PF3D7_0814000 – 60S ribosomal protein L13 in Plasmodium falciparum

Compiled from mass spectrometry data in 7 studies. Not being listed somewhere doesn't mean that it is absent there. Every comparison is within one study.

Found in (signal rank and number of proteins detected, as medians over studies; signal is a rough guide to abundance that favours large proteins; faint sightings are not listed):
  cultured cells — no. 170 of 3500 (3 studies, 83 to 260)
  asexual blood stage (Plasmodium falciparum with Homo sapiens) — no. 240 of 5900 (1 study)
  gametocytes — no. 220 of 4300 (1 study)
  cultured cells (Plasmodium falciparum with Homo sapiens) — no. 340 of 2500 (1 study)
  stage V gametocytes — no. 420 of 2300 (1 study)

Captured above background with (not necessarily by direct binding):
  anti-HA immunoprecipitates from Plasmodium falciparum DiCre clone II3 parasites in human erythrocytes at 16 h post-invasion; PfAP2-P-3HA pull-down vs control pull-down: 2.1x (n=3)